CAMPLR22A2D_LOCUS542, 40S ribosomal protein S6, Triticum aestivum

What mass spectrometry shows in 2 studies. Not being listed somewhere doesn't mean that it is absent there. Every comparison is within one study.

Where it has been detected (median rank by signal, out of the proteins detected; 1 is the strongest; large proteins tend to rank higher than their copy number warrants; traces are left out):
- root; no. 230 of 6100 (1 study)
- leaf; no. 560 of 4100 (1 study)

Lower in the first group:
- leaves of hydroponically grown wheat seedlings (cultivar Leningradskaya 6) | drought (20% PEG-6000, 8 days) vs control | 1.5× (n=3)